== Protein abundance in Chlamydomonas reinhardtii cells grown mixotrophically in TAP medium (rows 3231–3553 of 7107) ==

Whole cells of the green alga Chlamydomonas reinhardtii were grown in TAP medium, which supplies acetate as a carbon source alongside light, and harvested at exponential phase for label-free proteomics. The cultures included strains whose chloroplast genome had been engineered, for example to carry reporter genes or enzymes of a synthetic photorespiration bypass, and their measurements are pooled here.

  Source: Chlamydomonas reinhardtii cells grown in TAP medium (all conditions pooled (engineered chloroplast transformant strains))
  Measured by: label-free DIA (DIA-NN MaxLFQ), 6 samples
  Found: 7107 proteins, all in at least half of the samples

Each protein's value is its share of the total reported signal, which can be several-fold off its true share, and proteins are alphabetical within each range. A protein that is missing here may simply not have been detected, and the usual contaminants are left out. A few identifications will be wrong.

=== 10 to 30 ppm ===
gene,description
BLD10,Basal body protein 10
CAO,"Chlorophyllide a oxygenase, chloroplastic"
CHLRE_01g003376v5,DnaJ homolog subfamily C member 2
CHLRE_01g005900v5,ApaG domain-containing protein
CHLRE_01g006100v5,2Fe-2S ferredoxin-type domain-containing protein
CHLRE_01g010750v5,Uncharacterized protein
CHLRE_01g013550v5,Uncharacterized protein
CHLRE_01g017050v5,Uncharacterized protein
CHLRE_01g018200v5,PHD-type domain-containing protein
CHLRE_01g020950v5,Ribosome biogenesis regulatory protein
CHLRE_01g022350v5,ATP-dependent RNA helicase
CHLRE_01g023787v5,ABC transporter domain-containing protein
CHLRE_01g032150v5,Uncharacterized protein
CHLRE_01g033832v5,DEAD box RNA helicase
CHLRE_01g035150v5,C3H1-type domain-containing protein
CHLRE_01g036200v5,Protein phosphatase
CHLRE_01g039550v5,Plastid lipid-associated protein/fibrillin conserved domain-containing protein
CHLRE_01g045150v5,PhoD-like phosphatase domain-containing protein
CHLRE_01g046237v5,RING-type domain-containing protein
CHLRE_01g052300v5,E2F/DP family winged-helix DNA-binding domain-containing protein
CHLRE_01g053600v5,Ribosomal protein L27
CHLRE_01g055465v5,CRAL-TRIO domain-containing protein
CHLRE_01g059252v5,Uncharacterized protein
CHLRE_02g076100v5,GRIP domain-containing protein
CHLRE_02g076150v5,AB hydrolase-1 domain-containing protein
CHLRE_02g076200v5,Alpha-aminoacylpeptide hydrolase
CHLRE_02g083850v5,Uncharacterized protein
CHLRE_02g084900v5,RNA-polymerase II-associated protein 3-like C-terminal domain-containing protein
CHLRE_02g086600v5,Uncharacterized protein
CHLRE_02g088400v5,PDZ domain-containing protein
CHLRE_02g090276v5,Poly(A)-specific ribonuclease
CHLRE_02g091150v5,COP-II coat subunit
CHLRE_02g095097v5,peptidylprolyl isomerase
CHLRE_02g095121v5,RNA-binding S4 domain-containing protein
CHLRE_02g100300v5,1-phosphatidylinositol 4-kinase
CHLRE_02g103100v5,Ketoreductase domain-containing protein
CHLRE_02g103400v5,Uncharacterized protein
CHLRE_02g105450v5,MIF4G domain-containing protein
CHLRE_02g108050v5,Endoplasmic reticulum transmembrane protein
CHLRE_02g109050v5,RAP domain-containing protein
CHLRE_02g110750v5,"Chlorophyll a-b binding protein, chloroplastic"
CHLRE_02g114250v5,Naphthoate synthase
CHLRE_02g116950v5,histone deacetylase
CHLRE_02g118950v5,Small ribosomal subunit protein uS17c
CHLRE_02g141450v5,UBC core domain-containing protein
CHLRE_02g146950v5,Lariat debranching enzyme C-terminal domain-containing protein
CHLRE_02g147050v5,Flagellar associated protein
CHLRE_03g144324v5,Uncharacterized protein
CHLRE_03g144907v5,Myb-like domain-containing protein
CHLRE_03g145547v5,NADH-cytochrome b5 reductase
CHLRE_03g146087v5,Fe2OG dioxygenase domain-containing protein
CHLRE_03g150050v5,Phosphatidic acid phosphatase type 2/haloperoxidase domain-containing protein
CHLRE_03g151100v5,MYND-type domain-containing protein
CHLRE_03g151250v5,Uncharacterized protein
CHLRE_03g157900v5,Uncharacterized protein
CHLRE_03g160450v5,Katanin p80 WD40 repeat-containing subunit B1 homolog
CHLRE_03g162150v5,AP2/ERF domain-containing protein
CHLRE_03g166650v5,ATP-dependent RNA helicase
CHLRE_03g168800v5,Kinesin motor domain-containing protein
CHLRE_03g170550v5,Sfi1 spindle body domain-containing protein
CHLRE_03g171250v5,RING-type E3 ubiquitin transferase
CHLRE_03g171300v5,L-lactate oxidase
CHLRE_03g171350v5,Translocon Sec61/SecY plug domain-containing protein
CHLRE_03g172200v5,Uncharacterized protein
CHLRE_03g176400v5,Protein kinase domain-containing protein
CHLRE_03g178100v5,Flagellar associated protein
CHLRE_03g184300v5,Rhodanese domain-containing protein
CHLRE_03g189150v5,Cleavage/polyadenylation specificity factor A subunit N-terminal domain-containing protein
CHLRE_03g189605v5,Uncharacterized protein
CHLRE_03g191150v5,Uncharacterized protein
CHLRE_03g193200v5,BZIP domain-containing protein
CHLRE_03g195200v5,Uncharacterized protein
CHLRE_03g196850v5,U3 small nucleolar RNA-associated protein 15 C-terminal domain-containing protein
CHLRE_03g200655v5,Fibronectin type III-like domain-containing protein
CHLRE_03g203569v5,Pherophorin domain-containing protein
CHLRE_03g204300v5,Protein kinase domain-containing protein
CHLRE_03g205697v5,Uncharacterized protein
CHLRE_03g206817v5,MBD domain-containing protein
CHLRE_04g215350v5,WD repeat-containing protein 75 second beta-propeller domain-containing protein
CHLRE_04g222250v5,Uncharacterized protein
CHLRE_04g223000v5,RAVE complex protein Rav1 C-terminal domain-containing protein
CHLRE_05g232000v5,J domain-containing protein
CHLRE_05g233350v5,Uncharacterized protein
CHLRE_05g234200v5,R3H domain-containing protein
CHLRE_05g234300v5,PCI domain-containing protein
CHLRE_05g234350v5,C2 NT-type domain-containing protein
CHLRE_05g239100v5,tetrahydrofolate synthase
CHLRE_05g242400v5,Uncharacterized protein
CHLRE_05g242900v5,Nuclear nucleic acid-binding protein C1D
CHLRE_05g247850v5,Nudix hydrolase domain-containing protein
CHLRE_06g257900v5,MRH domain-containing protein
CHLRE_06g261350v5,DUF952 domain-containing protein
CHLRE_06g264250v5,FAD dependent oxidoreductase domain-containing protein
CHLRE_06g264400v5,SANT domain-containing protein
CHLRE_06g265550v5,Uncharacterized protein
CHLRE_06g267250v5,Protein-serine/threonine phosphatase
CHLRE_06g267850v5,Phospholipid scramblase
CHLRE_06g268800v5,Uncharacterized protein
CHLRE_06g271000v5,Uncharacterized protein
CHLRE_06g273600v5,Uncharacterized protein
CHLRE_06g278124v5,CNH domain-containing protein
CHLRE_06g278147v5,Uncharacterized protein
CHLRE_06g278203v5,Uncharacterized protein
CHLRE_06g278219v5,TOG domain-containing protein
CHLRE_06g278223v5,Flagellar associated protein
CHLRE_06g278228v5,Haem-binding uptake Tiki superfamily ChaN domain-containing protein
CHLRE_06g290150v5,Ribosome maturation factor RimP N-terminal domain-containing protein
CHLRE_06g291550v5,Uncharacterized protein
CHLRE_06g297750v5,"Splicing factor 3a, subunit 3"
CHLRE_06g299450v5,OCRE domain-containing protein
CHLRE_06g299800v5,AMP-dependent synthetase/ligase domain-containing protein
CHLRE_06g306400v5,Aminotransferase class I/classII domain-containing protein
CHLRE_07g312100v5,Cell division cycle protein 123
CHLRE_07g325715v5,VLRF1 domain-containing protein
CHLRE_07g326050v5,Kinesin motor domain-containing protein
CHLRE_07g327000v5,CCZ1/INTU/HSP4 first Longin domain-containing protein
CHLRE_07g329900v5,histidine kinase
CHLRE_07g334100v5,SEC7 domain-containing protein
CHLRE_07g334250v5,SET domain-containing protein
CHLRE_07g336050v5,Uncharacterized protein
CHLRE_07g337516v5,Methyltransferase small domain-containing protein
CHLRE_07g338250v5,YbaK/aminoacyl-tRNA synthetase-associated domain-containing protein
CHLRE_07g340450v5,Fibrocystin-L
CHLRE_07g342750v5,Gfo/Idh/MocA-like oxidoreductase N-terminal domain-containing protein
CHLRE_07g342800v5,2-oxoadipate dioxygenase/decarboxylase
CHLRE_07g344350v5,Peptidase S26 domain-containing protein
CHLRE_07g344900v5,Uncharacterized protein
CHLRE_07g347100v5,glucose-6-phosphate 1-epimerase
CHLRE_07g349850v5,Uncharacterized protein
CHLRE_07g351050v5,Uncharacterized protein
CHLRE_08g361200v5,Uncharacterized protein
CHLRE_08g361250v5,Uncharacterized protein
CHLRE_08g363300v5,Nucleoside phosphorylase domain-containing protein
CHLRE_08g370250v5,Regulator of MON1-CCZ1 complex N-terminal domain-containing protein
CHLRE_08g372250v5,ABC transporter domain-containing protein
CHLRE_08g377350v5,Guanylate kinase-like domain-containing protein
CHLRE_08g378200v5,NAD(P)H-hydrate epimerase
CHLRE_08g378700v5,Uncharacterized protein
CHLRE_08g379700v5,phosphoacetylglucosamine mutase
CHLRE_08g384000v5,Cytochrome P450
CHLRE_09g386113v5,Insulin-degrading enzyme
CHLRE_09g386143v5,Uncharacterized protein
CHLRE_09g386731v5,Branchpoint-bridging protein
CHLRE_09g386746v5,Uncharacterized protein
CHLRE_09g388949v5,MYND-type domain-containing protein
CHLRE_09g389300v5,U2A'/phosphoprotein 32 family A C-terminal domain-containing protein
CHLRE_09g390604v5,Flagellar associated protein
CHLRE_09g392950v5,tRNA/rRNA methyltransferase SpoU type domain-containing protein
CHLRE_09g393350v5,DNA/RNA-binding protein Alba-like domain-containing protein
CHLRE_09g394139v5,Uncharacterized protein
CHLRE_09g394843v5,C3HC-type domain-containing protein
CHLRE_09g397586v5,Protein kinase domain-containing protein
CHLRE_09g397623v5,Apple domain-containing protein
CHLRE_09g399178v5,MPN domain-containing protein
CHLRE_09g399252v5,Uncharacterized protein
CHLRE_09g399402v5,Cytochrome P450
CHLRE_09g401367v5,BRISC and BRCA1-A complex member 2
CHLRE_09g401650v5,Uncharacterized protein
CHLRE_09g402256v5,Uncharacterized protein
CHLRE_09g402450v5,AAA+ ATPase domain-containing protein
CHLRE_09g403034v5,Isochorismatase-like domain-containing protein
CHLRE_09g411250v5,Flagellar associated protein
CHLRE_09g413250v5,Glycosyl transferase CAP10 domain-containing protein
CHLRE_09g414800v5,Carboxypeptidase
CHLRE_10g431650v5,NAD(+) kinase
CHLRE_10g432650v5,M7GpppX diphosphatase
CHLRE_10g433050v5,Dynamin-type G domain-containing protein
CHLRE_10g435550v5,Deoxyhypusine hydroxylase
CHLRE_10g436650v5,Uncharacterized protein
CHLRE_10g437950v5,alpha-mannosidase
CHLRE_10g438200v5,RanBP-type and C3HC4-type zinc finger-containing protein 1
CHLRE_10g438950v5,RING-type E3 ubiquitin transferase
CHLRE_10g439350v5,Uncharacterized protein
CHLRE_10g442950v5,Metallo-beta-lactamase domain-containing protein
CHLRE_10g446500v5,Uncharacterized protein
CHLRE_10g448000v5,Uncharacterized protein
CHLRE_10g450900v5,DUF1995 domain-containing protein
CHLRE_10g452600v5,rRNA-processing protein EFG1
CHLRE_10g457000v5,RING-type E3 ubiquitin transferase
CHLRE_10g459700v5,Uncharacterized protein
CHLRE_10g460150v5,ERD4-related membrane protein
CHLRE_10g460600v5,PPIase cyclophilin-type domain-containing protein
CHLRE_10g463200v5,Uncharacterized protein
CHLRE_10g463250v5,F-box domain-containing protein
CHLRE_10g464600v5,Calumodulin-related protein
CHLRE_10g466500v5,Uncharacterized protein
CHLRE_11g467530v5,C-type lectin domain-containing protein
CHLRE_11g467597v5,ABC transporter domain-containing protein
CHLRE_11g467639v5,Transcription factor 25
CHLRE_11g467690v5,GST N-terminal domain-containing protein
CHLRE_11g467691v5,Uncharacterized protein
CHLRE_11g467702v5,Small ribosomal subunit protein uS3 C-terminal domain-containing protein
CHLRE_11g468250v5,Peptidase S54 rhomboid domain-containing protein
CHLRE_11g477100v5,Flagellar associated protein
CHLRE_11g479350v5,Uncharacterized protein
CHLRE_11g481250v5,AB hydrolase-1 domain-containing protein
CHLRE_12g483600v5,Uncharacterized protein
CHLRE_12g484150v5,Uncharacterized protein
CHLRE_12g491250v5,HNH nuclease domain-containing protein
CHLRE_12g492300v5,NADH:ubiquinone oxidoreductase subunit 10
CHLRE_12g493500v5,FAD dependent oxidoreductase domain-containing protein
CHLRE_12g494250v5,Uncharacterized protein
CHLRE_12g495800v5,GRIP domain-containing protein
CHLRE_12g496200v5,Exportin-T
CHLRE_12g499451v5,C3H1-type domain-containing protein
CHLRE_12g506900v5,tRNA pseudouridine(55) synthase
CHLRE_12g511050v5,Uncharacterized protein
CHLRE_12g513500v5,Uncharacterized protein
CHLRE_12g514550v5,Uncharacterized protein
CHLRE_12g515250v5,FPL domain-containing protein
CHLRE_12g517000v5,Protein kinase domain-containing protein
CHLRE_12g523150v5,Prefoldin subunit 5
CHLRE_12g526950v5,TFIID subunit TAF5 NTD2 domain-containing protein
CHLRE_12g529000v5,Uncharacterized protein
CHLRE_12g529500v5,Putative rRNA methyltransferase
CHLRE_12g530500v5,Small ribosomal subunit protein mS23
CHLRE_12g531200v5,Multicopper oxidase
CHLRE_12g533750v5,HECT-type E3 ubiquitin transferase
CHLRE_12g537671v5,SNF2 super family
CHLRE_12g541450v5,Ysc84 actin-binding domain-containing protein
CHLRE_12g544112v5,Uncharacterized protein
CHLRE_12g548900v5,Uncharacterized protein
CHLRE_12g549800v5,non-specific serine/threonine protein kinase
CHLRE_12g552900v5,Uncharacterized protein
CHLRE_12g556250v5,Uncharacterized protein
CHLRE_12g561100v5,Uncharacterized protein
CHLRE_13g562526v5,ABC transmembrane type-1 domain-containing protein
CHLRE_13g563700v5,Nephrocystin 3-like N-terminal domain-containing protein
CHLRE_13g563850v5,ribonuclease P
CHLRE_13g567650v5,Lysosomal Pro-X carboxypeptidase
CHLRE_13g568300v5,Uncharacterized protein
CHLRE_13g568600v5,Multiple inositol polyphosphate phosphatase 1
CHLRE_13g571000v5,Uncharacterized protein
CHLRE_13g572000v5,Tetrapyrrole methylase domain-containing protein
CHLRE_13g574650v5,DRBM domain-containing protein
CHLRE_13g579950v5,ER membrane protein complex subunit 2
CHLRE_13g584400v5,Cilia- and flagella-associated protein 58 central coiled coil domain-containing protein
CHLRE_13g590700v5,DUF155 domain-containing protein
CHLRE_13g607650v5,EF-hand domain-containing protein
CHLRE_14g614050v5,Uncharacterized protein
CHLRE_14g620350v5,"3,4-dihydroxy-2-butanone-4-phosphate synthase"
CHLRE_14g624500v5,Exoribonuclease phosphorolytic domain-containing protein
CHLRE_14g625500v5,Uncharacterized protein
CHLRE_14g625625v5,AAA+ ATPase domain-containing protein
CHLRE_14g625802v5,E3 ubiquitin protein ligase
CHLRE_14g628050v5,Conserved oligomeric Golgi complex subunit 1
CHLRE_14g630150v5,RING-type domain-containing protein
CHLRE_14g630500v5,tRNA-intron lyase
CHLRE_14g630700v5,Tyrosine-protein kinase ephrin type A/B receptor-like domain-containing protein
CHLRE_14g632501v5,SGNH hydrolase-type esterase domain-containing protein
CHLRE_15g638450v5,RAP domain-containing protein
CHLRE_16g648050v5,Uncharacterized protein
CHLRE_16g651000v5,Replication protein A subunit
CHLRE_16g657700v5,Fe2OG dioxygenase domain-containing protein
CHLRE_16g658075v5,Nudix hydrolase domain-containing protein
CHLRE_16g658600v5,Kinetochore protein SPC25
CHLRE_16g659850v5,Uncharacterized protein
CHLRE_16g661800v5,RAB6-interacting golgin
CHLRE_16g663700v5,BFN domain-containing protein
CHLRE_16g665300v5,Flagellar associated protein
CHLRE_16g667850v5,Deoxyuridine 5'-triphosphate nucleotidohydrolase
CHLRE_16g669450v5,Lon N-terminal domain-containing protein
CHLRE_16g670250v5,B30.2/SPRY domain-containing protein
CHLRE_16g670850v5,Peptidase C19 ubiquitin carboxyl-terminal hydrolase domain-containing protein
CHLRE_16g671400v5,Arylsulfatase
CHLRE_16g672200v5,DUF4378 domain-containing protein
CHLRE_16g673169v5,tRNA-uridine aminocarboxypropyltransferase
CHLRE_16g673900v5,DNA-directed RNA polymerase III subunit RPC3
CHLRE_16g674515v5,Uncharacterized protein
CHLRE_16g674964v5,Pirin-like protein
CHLRE_16g678600v5,Glycosyltransferase 61 catalytic domain-containing protein
CHLRE_16g678650v5,Uncharacterized protein
CHLRE_16g679300v5,Transmembrane protein 230
CHLRE_16g680454v5,Uncharacterized protein
CHLRE_16g683437v5,ELYS-like domain-containing protein
CHLRE_16g684050v5,U5 small nuclear ribonucleoprotein TSSC4
CHLRE_16g684900v5,Uncharacterized protein
CHLRE_16g686000v5,G-patch domain-containing protein
CHLRE_16g687966v5,SAM domain-containing protein
CHLRE_16g690250v5,tRNA pseudouridine(55) synthase
CHLRE_16g691440v5,Cilia- and flagella-associated protein 43
CHLRE_16g693202v5,assimilatory sulfite reductase (ferredoxin)
CHLRE_16g694201v5,JmjC domain-containing protein
CHLRE_16g694208v5,PHD-type domain-containing protein
CHLRE_17g698200v5,U-box domain-containing protein
CHLRE_17g699300v5,Uncharacterized protein
CHLRE_17g700166v5,non-specific serine/threonine protein kinase
CHLRE_17g704350v5,VOC domain-containing protein
CHLRE_17g704850v5,adenine phosphoribosyltransferase
CHLRE_17g705350v5,Protein kinase domain-containing protein
CHLRE_17g709500v5,Protein kinase domain-containing protein
CHLRE_17g709800v5,Uncharacterized protein
CHLRE_17g711200v5,Uncharacterized protein
CHLRE_17g712400v5,Uncharacterized protein
CHLRE_17g713000v5,THUMP domain-containing protein
CHLRE_17g713850v5,serine O-acetyltransferase
CHLRE_17g715950v5,Replication termination factor 2
CHLRE_17g718650v5,Uncharacterized protein
CHLRE_17g719400v5,SET domain-containing protein
CHLRE_17g721900v5,Conserved oligomeric Golgi complex subunit 5
CHLRE_17g721950v5,RBR-type E3 ubiquitin transferase
CHLRE_17g723900v5,Uncharacterized protein
CHLRE_17g728950v5,CMP/dCMP-type deaminase domain-containing protein
CHLRE_17g729250v5,MIF4G domain-containing protein
CHLRE_17g732100v5,Protein OSCP1
CHLRE_17g734050v5,TFIIS N-terminal domain-containing protein
CHLRE_17g745547v5,Pre-mRNA polyadenylation factor Fip1 domain-containing protein
CHLRE_17g747247v5,AAA+ ATPase domain-containing protein
CHLRE_17g747897v5,Fibrous sheath-interacting protein 1
CHLRE_19g750597v5,Calcium-dependent protein kinase
CPKG1,cGMP-dependent protein kinase
D1BLIC,Cytoplasmic dynein 2 light intermediate chain 1
MCP,Molybdenum cofactor carrier protein
MED6,Mediator of RNA polymerase II transcription subunit 6
MGD,monogalactosyldiacylglycerol synthase
minD,Cell division inhibitor MinD
Mut11,Protein Mut11
Mut9,non-specific serine/threonine protein kinase
plc,Phosphoinositide phospholipase C
RPB2,DNA-directed RNA polymerase subunit beta
RSP4,Flagellar radial spoke protein 4
tab2,Tab2 protein
TRXf1,Thioredoxin f1